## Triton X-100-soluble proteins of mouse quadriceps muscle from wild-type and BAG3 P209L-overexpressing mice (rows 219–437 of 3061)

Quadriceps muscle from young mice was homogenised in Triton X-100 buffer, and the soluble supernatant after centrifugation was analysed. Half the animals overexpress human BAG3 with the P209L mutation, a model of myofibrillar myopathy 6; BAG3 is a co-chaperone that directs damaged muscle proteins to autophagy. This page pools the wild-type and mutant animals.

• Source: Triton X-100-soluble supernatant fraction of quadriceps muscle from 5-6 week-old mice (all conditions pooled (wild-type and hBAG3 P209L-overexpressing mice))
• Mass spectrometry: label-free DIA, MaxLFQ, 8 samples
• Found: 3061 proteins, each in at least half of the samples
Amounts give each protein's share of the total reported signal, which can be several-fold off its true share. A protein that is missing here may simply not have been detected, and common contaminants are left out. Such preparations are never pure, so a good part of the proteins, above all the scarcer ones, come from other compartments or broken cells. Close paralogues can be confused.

• Padi2 [Q08642] [0.077%, usual location: cytoplasm]
• Acsl1 [P41216] [0.077%, usual location: mitochondrion and peroxisome]
• Ndufb9 [Q9CQJ8] [0.076%, usual location: mitochondrion]
• Naca [P70670] [0.076%, usual location: cytoplasm and nucleus]
• Myh1 [Q5SX40] [0.076%, usual location: cytoplasm and myofibril]
• Etfb [Q9DCW4] [0.075%, usual location: mitochondrion]
• Postn [Q62009] [0.075%, usual location: Golgi and secreted]
• Cox7a2 [P48771] [0.074%, usual location: mitochondrion]
• Ezr/Msn/Rdx [P26040] [0.074%, usual location: apical cell membrane and cell projection]
• Ndufa8 [Q9DCJ5] [0.074%, usual location: mitochondrion]
• Des [P31001] [0.073%, usual location: cytoplasm and myofibril]
• Ndufa12 [Q7TMF3] [0.072%, usual location: mitochondrion]
• Ampd3/Ampd1 [O08739] [0.072%]
• Gys1 [Q9Z1E4] [0.072%]
• Sypl2 [O89104] [0.071%, usual location: membrane]
• Mif [P34884] [0.071%, usual location: secreted and cytoplasm]
• Tuba1c [P68373] [0.071%, usual location: cytoplasm and cytoskeleton]
• Anxa5 [P48036] [0.071%]
• Arhgdia [Q99PT1] [0.071%, usual location: cytoplasm]
• Ybx3 [Q9JKB3] [0.071%, usual location: cytoplasm and nucleus]
• Glo1 [Q9CPU0] [0.07%]
• Unc45b [Q8CGY6] [0.07%, usual location: cytoplasm and myofibril]
• Rac1 [P63001] [0.07%, usual location: cell membrane and melanosome]
• Neb [A0A571BF58] [0.07%]
• Ube2v1/Ube2v2 [Q9CZY3] [0.07%, usual location: nucleus]
• Eci1 [P42125] [0.069%, usual location: mitochondrion]
• Mybpc1 [A0A571BEN1] [0.069%]
• Ank1 [Q02357] [0.069%, usual location: cytoplasm and cytoskeleton]
• Rab35 [Q6PHN9] [0.069%, usual location: cell membrane and membrane]
• Ryr1 [E9PZQ0] [0.069%, usual location: sarcoplasmic reticulum membrane]
• Acat1 [Q8QZT1] [0.069%, usual location: mitochondrion]
• Pfn2 [Q9JJV2] [0.068%, usual location: cytoplasm and cytoskeleton]
• Acadm [P45952] [0.068%, usual location: mitochondrion]
• Hadh [Q61425] [0.068%, usual location: mitochondrion and nucleus]
• H1-0 [P10922] [0.067%, usual location: nucleus and chromosome]
• Acadl [P51174] [0.067%, usual location: mitochondrion]
• Gatd3 [Q9D172] [0.066%, usual location: mitochondrion]
• Calr [P14211] [0.066%, usual location: endoplasmic reticulum and cytoplasm]
• Jph2 [Q9ET78] [0.066%, usual location: cell membrane and sarcoplasmic reticulum membrane]
• Arf3/Arf1 [P61205] [0.065%, usual location: Golgi and cytoplasm]
• Cbr2 [P08074] [0.065%, usual location: mitochondrion]
• Eef1d [P57776] [0.065%, usual location: nucleus]
• Rhoc/Rhoa [Q62159] [0.064%, usual location: cell membrane and cleavage furrow]
• Cacnb1 [Q8R3Z5] [0.064%, usual location: cell membrane and sarcolemma]
• Ywhaz [P63101] [0.064%, usual location: cytoplasm and melanosome]
• Ldhb [P16125] [0.064%, usual location: cytoplasm and mitochondrion]
• Casq2 [O09161] [0.064%, usual location: sarcoplasmic reticulum lumen]
• Apoa1 [Q00623] [0.064%, usual location: secreted]
• P4hb [P09103] [0.063%, usual location: endoplasmic reticulum and melanosome]
• Serpina1a/Serpina1c [P07758] [0.063%, usual location: secreted]
• Ttn [A2ASS6] [0.062%, usual location: cytoplasm and nucleus]
• Atp5mk [Q78IK2] [0.062%, usual location: mitochondrion]
• Cdipt [Q8VDP6] [0.062%, usual location: endoplasmic reticulum and cell membrane]
• Pfkl [P12382] [0.062%, usual location: cytoplasm]
• Eef1g [Q9D8N0] [0.062%]
• Rps25 [P62852] [0.062%, usual location: cytoplasm]
• Hspb7 [P35385] [0.061%, usual location: cytoplasm and nucleus]
• Dhrs7c [Q8CHS7] [0.061%, usual location: sarcoplasmic reticulum membrane]
• Ppp2r1a [Q76MZ3] [0.06%, usual location: cytoplasm and nucleus]
• Ctsd [P18242] [0.06%, usual location: lysosome and melanosome]
• Actn3 [O88990] [0.06%]
• Hspd1 [P63038] [0.059%, usual location: mitochondrion]
• Actbl2 [Q8BFZ3] [0.059%, usual location: cytoplasm and cytoskeleton]
• Decr1 [Q9CQ62] [0.058%, usual location: mitochondrion]
• Pbxip1 [Q3TVI8] [0.058%, usual location: cytoplasm and cytoskeleton]
• Coq8a [Q60936] [0.058%, usual location: mitochondrion]
• Anxa3 [O35639] [0.058%]
• Jph1 [Q9ET80] [0.058%, usual location: cell membrane and endoplasmic reticulum]
• Cisd1 [Q91WS0] [0.058%, usual location: mitochondrion]
• Qdpr [Q8BVI4] [0.057%]
• Txn [P10639] [0.057%, usual location: nucleus and cytoplasm]
• Oxct1 [Q9D0K2] [0.056%, usual location: mitochondrion]
• Aldh6a1 [Q9EQ20] [0.056%, usual location: mitochondrion]
• Acot13 [Q9CQR4] [0.056%, usual location: cytoplasm and cytosol]
• Idh2 [P54071] [0.056%, usual location: mitochondrion]
• Ndufs4 [Q9CXZ1] [0.056%, usual location: mitochondrion]
• Hsp90b1 [P08113] [0.056%, usual location: endoplasmic reticulum and sarcoplasmic reticulum lumen]
• Nedd8 [P29595] [0.056%, usual location: nucleus]
• Acaa2 [Q8BWT1] [0.056%, usual location: mitochondrion]
• Serpina3k [P07759] [0.055%, usual location: secreted]
• Stip1 [Q60864] [0.055%, usual location: cytoplasm and nucleus]
• Fitm1 [Q91V79] [0.054%, usual location: endoplasmic reticulum]
• Ndufa10 [Q99LC3] [0.054%, usual location: mitochondrion]
• Hspb2 [Q99PR8] [0.054%, usual location: cytoplasm and nucleus]
• Coq9 [Q8K1Z0] [0.054%, usual location: mitochondrion]
• Rpsa [P14206] [0.054%, usual location: cell membrane and cytoplasm]
• Mtatp8 [P03930] [0.053%, usual location: mitochondrion]
• Fkbp3 [Q62446] [0.053%, usual location: nucleus]
• Vim [P20152] [0.053%, usual location: cytoplasm and cytoskeleton]
• Ivd [Q9JHI5] [0.053%, usual location: mitochondrion]
• Phkg1 [P07934] [0.052%]
• Rps9 [Q6ZWN5] [0.052%, usual location: cytoplasm and nucleus]
• Ndufb3 [Q9CQZ6] [0.051%, usual location: mitochondrion]
• Klhl41 [A2AUC9] [0.051%, usual location: cytoplasm and cytoskeleton]
• Smyd1 [P97443] [0.051%, usual location: cytoplasm and nucleus]
• Ndufb4 [Q9CQC7] [0.051%, usual location: mitochondrion]
• Calu [O35887] [0.051%, usual location: endoplasmic reticulum and Golgi]
• Rplp1 [P47955] [0.051%]
• Aldoart1 [A6ZI46] [0.051%]
• Rps3 [P62908] [0.05%, usual location: cytoplasm and nucleus]
• H1-4 [P43274] [0.05%, usual location: nucleus and chromosome]
• Rps28 [P62858] [0.05%, usual location: cytoplasm and cytosol]
• Hnrnpl [Q8R081] [0.05%, usual location: nucleus and nucleoplasm]
• Acads [Q07417] [0.05%, usual location: mitochondrion]
• Immt [Q8CAQ8] [0.05%, usual location: mitochondrion]
• Pdia3 [P27773] [0.05%, usual location: endoplasmic reticulum and melanosome]
• Rps8 [P62242] [0.05%, usual location: cytoplasm and membrane]
• Ppib [P24369] [0.049%, usual location: endoplasmic reticulum and melanosome]
• Aldh2 [P47738] [0.049%, usual location: mitochondrion]
• Lmcd1 [Q8VEE1] [0.049%, usual location: cytoplasm and nucleus]
• Stac3 [Q8BZ71] [0.049%, usual location: cytoplasm and cell membrane]
• Rab10 [P61027] [0.049%, usual location: cytoplasmic vesicle membrane and Golgi]
• Tuba8 [Q9JJZ2] [0.049%, usual location: cytoplasm and cytoskeleton]
• Eprs1 [Q8CGC7] [0.048%, usual location: cytoplasm and cytosol]
• Ogn [Q62000] [0.048%, usual location: secreted and extracellular space]
• Vapb [Q9QY76] [0.048%, usual location: endoplasmic reticulum]
• Rack1 [P68040] [0.048%, usual location: cell membrane and cytoplasm]
• Dbi [P31786] [0.047%, usual location: endoplasmic reticulum and Golgi]
• Echs1 [Q8BH95] [0.047%, usual location: mitochondrion]
• Anxa11 [P97384] [0.047%, usual location: cytoplasm and melanosome]
• Cacna1s [Q02789] [0.047%, usual location: cell membrane and sarcolemma]
• Ndufb5 [Q9CQH3] [0.046%, usual location: mitochondrion]
• Me1 [P06801] [0.046%, usual location: cytoplasm]
• Crat [P47934] [0.046%, usual location: endoplasmic reticulum and peroxisome]
• Asph [Q8BSY0] [0.046%, usual location: endoplasmic reticulum and sarcoplasmic reticulum membrane]
• Map2k6 [P70236] [0.045%, usual location: nucleus and cytoplasm]
• Cdh13 [Q9WTR5] [0.045%, usual location: cell membrane and cytoplasm]
• Glud1 [P26443] [0.045%, usual location: mitochondrion and endoplasmic reticulum]
• Hk2 [O08528] [0.045%, usual location: mitochondrion and cytoplasm]
• Acsl6 [Q91WC3] [0.045%, usual location: mitochondrion and peroxisome]
• Plin4 [O88492] [0.045%, usual location: cell membrane and cytoplasm]
• Rps21 [Q9CQR2] [0.044%, usual location: cytoplasm and cytosol]
• Mtnd4 [P03911] [0.044%, usual location: mitochondrion]
• Psmd7 [P26516] [0.044%]
• Mlec [Q6ZQI3] [0.044%, usual location: endoplasmic reticulum]
• Mybph [P70402] [0.044%]
• Atp2a2 [O55143] [0.044%, usual location: endoplasmic reticulum and sarcoplasmic reticulum membrane]
• Ckb [Q04447] [0.044%, usual location: cytoplasm and cytosol]
• Bsg [P18572] [0.043%, usual location: cell membrane and photoreceptor inner segment]
• Map4 [P27546] [0.043%, usual location: cytoplasm and cytoskeleton]
• Rpl3 [P27659] [0.043%, usual location: nucleus and nucleolus]
• Lypla1 [P97823] [0.042%, usual location: cytoplasm and cell membrane]
• Fbp2 [P70695] [0.042%, usual location: cell junction and cytoplasm]
• Uba1 [Q02053] [0.042%, usual location: cytoplasm and mitochondrion]
• Plec [Q9QXS1] [0.042%, usual location: cytoplasm and cytoskeleton]
• Psma7 [Q9Z2U0] [0.041%, usual location: cytoplasm and nucleus]
• Surf4 [Q64310] [0.041%, usual location: endoplasmic reticulum and Golgi]
• Uqcrh [P99028] [0.041%, usual location: mitochondrion]
• Rpl13 [P47963] [0.041%, usual location: cytoplasm]
• Rpl6 [P47911] [0.04%, usual location: cytoplasm and cytosol]
• Atp1b1 [P14094] [0.04%, usual location: cell membrane and apical cell membrane]
• Prelp [Q9JK53] [0.04%, usual location: secreted and extracellular space]
• Slc25a20 [Q9Z2Z6] [0.04%, usual location: mitochondrion]
• Rpl22 [P67984] [0.04%, usual location: cytoplasm]
• Phb1 [P67778] [0.04%, usual location: mitochondrion and nucleus]
• Aldh4a1 [Q8CHT0] [0.039%, usual location: mitochondrion]
• Actn2 [Q9JI91] [0.039%, usual location: cytoplasm and myofibril]
• Chchd3 [Q9CRB9] [0.039%, usual location: mitochondrion and cytoplasm]
• Ppm1b [P36993] [0.039%, usual location: cytoplasm and cytosol]
• Glrx [Q9QUH0] [0.039%, usual location: cytoplasm]
• Ehd2 [Q8BH64] [0.039%, usual location: cell membrane and membrane]
• Ahsg [P29699] [0.039%, usual location: secreted]
• Esd [Q9R0P3] [0.039%, usual location: cytoplasm and cytoplasmic vesicle]
• Hnrnpk [P61979] [0.038%, usual location: cytoplasm and nucleus]
• Tecr [Q9CY27] [0.038%, usual location: endoplasmic reticulum]
• Rps7 [P62082] [0.038%, usual location: cytoplasm and cytoskeleton]
• Ran [P62827] [0.038%, usual location: nucleus and cytoplasm]
• Psmb6 [Q60692] [0.038%, usual location: cytoplasm and nucleus]
• Mtch2 [Q791V5] [0.038%, usual location: mitochondrion]
• Psmc1 [P62192] [0.038%, usual location: cytoplasm and nucleus]
• Phka1 [P18826] [0.038%, usual location: cell membrane]
• Rnh1 [Q91VI7] [0.038%, usual location: cytoplasm and nucleus]
• Gdi2 [Q61598] [0.037%, usual location: cytoplasm and membrane]
• Prkaca/Prkacb [P05132] [0.037%, usual location: cytoplasm and cell membrane]
• Wdr1 [O88342] [0.037%, usual location: cytoplasm and cytoskeleton]
• Ahcy [P50247] [0.037%, usual location: cytoplasm and melanosome]
• H2ac4/H2ac6/H2ac7/… [C0HKE1] [0.037%, usual location: nucleus and chromosome]
• Rab11b [P46638] [0.037%, usual location: recycling endosome membrane and cytoplasmic vesicle]
• Camk2a [P11798] [0.037%, usual location: cytoplasm and synapse]
• Phkb [Q7TSH2] [0.037%, usual location: cell membrane]
• Hsd17b10 [O08756] [0.036%, usual location: mitochondrion]
• Fhl3 [Q9R059] [0.036%, usual location: nucleus and cytoplasm]
• Gstm2 [P15626] [0.036%, usual location: cytoplasm]
• Ppp3ca [P63328] [0.036%, usual location: cytoplasm and cell membrane]
• Rps3a [P97351] [0.036%, usual location: cytoplasm and nucleus]
• Adsl [P54822] [0.036%]
• Rps12 [P63323] [0.036%, usual location: nucleus and nucleolus]
• Bag3 [Q9JLV1] [0.036%, usual location: nucleus and cytoplasm]
• Ube2l3 [P68037] [0.036%, usual location: nucleus and cytoplasm]
• Pdia6 [Q922R8] [0.036%, usual location: endoplasmic reticulum and cell membrane]
• Serpinb1a [Q9D154] [0.035%, usual location: secreted and cytoplasm]
• Sars1 [P26638] [0.035%, usual location: cytoplasm and nucleus]
• Ndufa5 [Q9CPP6] [0.035%, usual location: mitochondrion]
• Phb2 [O35129] [0.035%, usual location: mitochondrion and cytoplasm]
• Dpysl2 [O08553] [0.035%, usual location: cytoplasm and cytosol]
• Cct8 [P42932] [0.035%, usual location: cytoplasm and cytoskeleton]
• Cyb5r3 [Q9DCN2] [0.035%, usual location: endoplasmic reticulum and mitochondrion]
• Adh5 [P28474] [0.035%, usual location: cytoplasm]
• Ndufs6 [P52503] [0.035%, usual location: mitochondrion]
• Ppp2ca [P63330] [0.035%, usual location: cytoplasm and nucleus]
• Rpl5 [P47962] [0.035%, usual location: cytoplasm and nucleus]
• Pdk2 [Q9JK42] [0.034%, usual location: mitochondrion]
• Ndufb2 [Q9CPU2] [0.034%, usual location: mitochondrion]
• Mustn1 [Q99JI1] [0.034%, usual location: nucleus and cytoplasm]
• Pdhx [Q8BKZ9] [0.034%, usual location: mitochondrion]
• Rpl31 [P62900] [0.034%, usual location: cytoplasm]
• Myl3 [P09542] [0.034%]
• Hpx [Q91X72] [0.034%, usual location: secreted]
• Rps6 [P62754] [0.034%, usual location: cytoplasm and nucleus]
• Phpt1 [Q9DAK9] [0.034%, usual location: cytoplasm]
• Psmd8 [Q9CX56] [0.034%]
• Rpl27a [P14115] [0.034%, usual location: cytoplasm]
• Mtnd1 [P03888] [0.034%, usual location: mitochondrion]
• Tppp3 [Q9CRB6] [0.034%, usual location: cytoplasm and cytoskeleton]
• Elob [P62869] [0.033%, usual location: nucleus]
• Rplp2 [P99027] [0.033%]
• Cct3 [P80318] [0.033%, usual location: cytoplasm]
• Tpt1 [P63028] [0.033%, usual location: cytoplasm]
• Cd36 [Q08857] [0.033%, usual location: cell membrane and apical cell membrane]